TRAPPC5 (Trafficking protein particle complex subunit 5) in Sus scrofa

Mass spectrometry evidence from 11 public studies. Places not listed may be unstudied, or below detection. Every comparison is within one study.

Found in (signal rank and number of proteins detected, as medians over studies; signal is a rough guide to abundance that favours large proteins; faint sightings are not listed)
pancreatic ductal organoids: rank 2400 of 8300 (1 study)
lung: rank 2200 of 6100 (1 study)
liver: rank 2300 of 5600 (1 study)
longissimus dorsi muscle: rank 2300 of 5100 (1 study)
kidney: rank 1900 of 3300 (1 study)
pancreas: rank 2600 of 6500 (2 studies, 2100 to 3200)
caudate nucleus: rank 2600 of 5100 (1 study)
cerebral cortex: rank 2500 of 4600 (1 study)
lung: rank 2600 of 4600 (1 study)
pituitary gland: rank 3300 of 6400 (1 study)
right ventricle: rank 3100 of 5000 (1 study)
right atrium: rank 3200 of 5200 (1 study)
left atrium: rank 3200 of 5200 (1 study)
left ventricle: rank 3200 of 5000 (1 study)

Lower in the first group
longissimus dorsi muscle of large-body Lijiang pigs | 6 months vs 0 months old, large-body Lijiang pigs | 2.2-fold (n=3)
longissimus dorsi muscle of small-body Lijiang pigs | 6 months vs 0 months old, small-body Lijiang pigs | quantified only in small 0 mo (n=3)